**Sus scrofa GM2 ganglioside activator (GM2A) [A0A5G2QVV6]**

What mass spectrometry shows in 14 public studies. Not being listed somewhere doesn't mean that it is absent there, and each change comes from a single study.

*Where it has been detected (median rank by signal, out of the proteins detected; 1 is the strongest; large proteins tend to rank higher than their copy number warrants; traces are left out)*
- kidney: rank 300 of 3300 (1 study)
- distal colon: rank 690 of 3200 (1 study)
- peripheral blood mononuclear cells: rank 660 of 2800 (1 study)
- pancreatic ductal organoids: rank 1100 of 8300 (1 study)
- cerebrospinal fluid: rank 430 of 740 (1 study)
- lung: rank 1300 of 6100 (1 study)
- breast: rank 830 of 2200 (1 study)
- lung: rank 1600 of 4600 (1 study)
- cecum: rank 1500 of 3500 (1 study)
- ileum: rank 1500 of 3300 (1 study)
- liver: rank 2100 of 5600 (1 study)
- proximal colon: rank 1800 of 3500 (1 study)
- lung upper lobe: rank 1800 of 2900 (1 study)
- jejunum: rank 1900 of 3500 (1 study)
- lung lower lobe: rank 1900 of 3200 (1 study)
- duodenum: rank 2300 of 3500 (1 study)
- cerebral cortex: rank 2800 of 4600 (1 study)
- caudate nucleus: rank 3300 of 5100 (1 study)
- pancreas: rank 4100 of 6900 (1 study)
- endometrium: rank 3500 of 5100 (1 study)
- pituitary gland: rank 4100 of 6400 (1 study)

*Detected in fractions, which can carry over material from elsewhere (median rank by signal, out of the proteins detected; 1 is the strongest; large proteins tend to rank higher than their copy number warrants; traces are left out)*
- kidney, cytosol: rank 320 of 1600 (1 study)

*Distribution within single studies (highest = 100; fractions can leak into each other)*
- proximal colon 100, distal colon 88, jejunum 58

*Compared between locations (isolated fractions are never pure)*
- jejunum vs proximal colon, in gastrointestinal mucus of adult pig: 1.7× lower (n=3)